**Compounds identified in Bacillus subtilis liquid cultures without added xenobiotics**

Bacillus subtilis was grown in liquid culture and sampled at several time points for untargeted LC-MS/MS. These cultures served as untreated controls in an experiment where other cultures received a pooled mix of sulfamethoxazole, sulfadimethoxine, cyproconazole and asulam, to look for bacterial transformation of these compounds. Compounds were named by matching fragment spectra to public spectral libraries, so only a small subset of the metabolome is covered.

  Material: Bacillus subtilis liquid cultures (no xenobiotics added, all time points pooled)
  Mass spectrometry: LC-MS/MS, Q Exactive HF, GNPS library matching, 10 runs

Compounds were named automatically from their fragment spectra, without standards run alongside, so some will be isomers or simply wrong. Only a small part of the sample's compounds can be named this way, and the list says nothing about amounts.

  cyclo(Tyr-Pro) [identified in 10 of 10 runs]
  Lumichrome [identified in 7 of 10 runs]
  C10:0 N-Acyl tyrosine [identified in 6 of 10 runs]
  Trp-C8:0 [identified in 6 of 10 runs]
  Indole-3-carboxylic acid [identified in 5 of 10 runs]
  Phe-C8:0 [identified in 5 of 10 runs]
  C10:0 N-Acyl tryptophan [identified in 4 of 10 runs]
  Tyr-C8:0 [identified in 3 of 10 runs]

The cyclic dipeptide cyclo(Tyr-Pro), lumichrome (a photodegradation product of riboflavin) and several N-acyl amino acids with C8 or C10 fatty acyl chains dominate the matches. Because whole cultures were sampled, some of these may come from the growth medium rather than from the bacteria, and N-acyl amino acid matches from spectral libraries can be ambiguous about chain position and length.